== Caenorhabditis elegans vit-5 (Vitellogenin-5) ==

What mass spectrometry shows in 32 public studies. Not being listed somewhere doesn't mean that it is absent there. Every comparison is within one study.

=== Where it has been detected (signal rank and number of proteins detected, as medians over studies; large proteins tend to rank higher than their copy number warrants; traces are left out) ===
* embryo: #2 of 1900 (1 study)
* whole organism: #7 of 3800 (7 studies, 2 to 62)
* germline: #6 of 720 (1 study)
* whole animal: #15 of 3300 (4 studies, 1 to 310)
* whole worm: #10 of 1400 (1 study)
* gravid adult: #35 of 3400 (1 study)
* whole body: #34 of 1800 (9 studies, middle half 15 to 43)
* intestine: #75 of 2100 (1 study)
* whole body (Caenorhabditis elegans with Salmonella enterica): #39 of 320 (1 study)
* gonad: #130 of 2500 (1 study)
* young adult: #240 of 3000 (4 studies, 4 to 560)
* adult worm: #230 of 2100 (1 study)
* L4 larva: #3400 of 6000 (1 study)

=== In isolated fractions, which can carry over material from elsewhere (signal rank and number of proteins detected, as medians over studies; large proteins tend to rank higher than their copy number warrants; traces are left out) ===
* whole animal, insoluble fraction: #1 of 3900 (1 study)
* whole-animal lysate, soluble fraction: #45 of 4000 (1 study)
* whole-animal lysate, insoluble fraction: #49 of 2700 (1 study)

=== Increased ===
* single whole adult Caenorhabditis elegans worms | adult day 10 vs adult day 1 | 30x (n=10)
* single whole adult Caenorhabditis elegans worms | adult day 5 vs adult day 1 | 32x (n=11)
* whole adult C. elegans worms | day 5 vs day 1 of adulthood, wild type | 2.1x (n=4)
* whole adult C. elegans worms | day 15 vs day 1 of adulthood, wild type | 2.7x (n=4)
* whole adult Caenorhabditis elegans worms fed E. coli HT115 | adult day 12 vs adult day 2, both control RNAi | 7.3x (n=5)

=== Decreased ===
* single whole aged Caenorhabditis elegans worms | mobility class C vs mobility class A | 3.7x (n=10)
* single whole aged Caenorhabditis elegans worms | mobility class C vs mobility class B | 3.3x (n=10)
* polysome fraction of Caenorhabditis elegans | GCN1 mutant vs wild type, young | 1.6x (n=3)
* whole adult C. elegans worms | daf-2(e1370) vs wild type, both at day 15 of adulthood | 1.9x (n=4)
* whole adult Caenorhabditis elegans worms fed E. coli HT115 | tif-1A RNAi vs control RNAi at adult day 12 | 3.1x (n=5)
* whole adult wild-type Caenorhabditis elegans worms | 15 °C vs 20 °C, both vehicle control (HCl) | 2x (n=4)
* whole day 5 adult Caenorhabditis elegans worms | rpn-6 RNAi vs empty vector RNAi | 1.6x (n=3)
* whole 4-day-old adult Caenorhabditis elegans EG1285 unc-47p::GFP GABAergic reporter worms | 200 µg/mL silica nanoparticles vs water mock control | 1.9x (n=6)
* whole wild-type Caenorhabditis elegans worms grown on E. coli | metformin (100 mM) vs untreated, in wild-type worms | 2.3x (n=3)
* whole day-5 adult Caenorhabditis elegans (smg-1 background strain PD8120) grown at 25°C | D76N β2-microglobulin expression vs control strain | 2.5x (n=3)

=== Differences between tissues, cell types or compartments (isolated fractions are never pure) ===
* Caenorhabditis elegans | gonad vs intestine, single-worm tissue | 2.3x lower (n=6)
* Caenorhabditis elegans | gonad vs intestine, tissue pooled from five worms | 2.1x lower (n=4)